Fungus-Induced Protein (fip-5), Caenorhabditis elegans [Q20276]

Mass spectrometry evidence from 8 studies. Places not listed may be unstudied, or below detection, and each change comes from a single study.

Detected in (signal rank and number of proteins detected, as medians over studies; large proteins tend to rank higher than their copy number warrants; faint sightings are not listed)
- adult worm	rank 370 of 1900 (1 study)
- whole organism	rank 730 of 3500 (3 studies, 500 to 1100)
- whole body	rank 930 of 5100 (3 studies, 610 to 1000)

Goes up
- adult day 10 vs adult day 1, in single whole adult Caenorhabditis elegans worms: 8.7x (n=10)
- adult day 5 vs adult day 1, in single whole adult Caenorhabditis elegans worms: 5.2x (n=11)
- adult day 10 vs adult day 5, in single whole adult Caenorhabditis elegans worms: 1.5x (n=10)
- adult day 12 vs adult day 2, both control RNAi, in whole adult Caenorhabditis elegans worms fed E. coli HT115: 5.8x (n=5)

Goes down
- lin-52(n771) mutant vs wild type, both mock-treated, in whole L1 larvae of Caenorhabditis elegans: 1.7x (n=5)
- day 5 vs day 1 of adulthood, wild type, in whole adult C. elegans worms: 1.6x (n=4)